## PP_0120 High-affinity zinc uptake system protein ZnuA in Pseudomonas putida

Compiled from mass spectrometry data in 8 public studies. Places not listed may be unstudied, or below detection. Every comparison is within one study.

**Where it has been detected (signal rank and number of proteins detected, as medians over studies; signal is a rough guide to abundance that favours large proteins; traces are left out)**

cultured cells  #1100 of 2100 (8 studies, middle half 980 to 1400)

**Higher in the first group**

Pseudomonas putida KT2440 wild-type cells carrying plasmid pTE518; 1 g/L isoprenol vs glucose: 3.3x (n=2)

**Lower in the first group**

engineered Pseudomonas putida KT2440 strain grown in M9 minimal medium; p-coumarate added to D-alanine and L-malate vs D-alanine and L-malate alone: 2x (n=3)
Pseudomonas putida KT2440 cells; 50 uM PQQ vs DMSO, start-phase culture: 1.7x (n=4)